## GCG (Pro-glucagon), Sus scrofa

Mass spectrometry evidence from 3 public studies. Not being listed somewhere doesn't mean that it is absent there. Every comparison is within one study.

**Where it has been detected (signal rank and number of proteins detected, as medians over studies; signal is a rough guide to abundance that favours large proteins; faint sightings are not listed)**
pancreas: rank 110 of 6500 (2 studies, 28 to 200)
distal colon: rank 820 of 3200 (1 study)
ileum: rank 960 of 3300 (1 study)
jejunum: rank 1700 of 3500 (1 study)

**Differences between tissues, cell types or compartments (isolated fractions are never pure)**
distal colon vs proximal colon — gastrointestinal mucus of adult pig — 1.7-fold higher (n=3)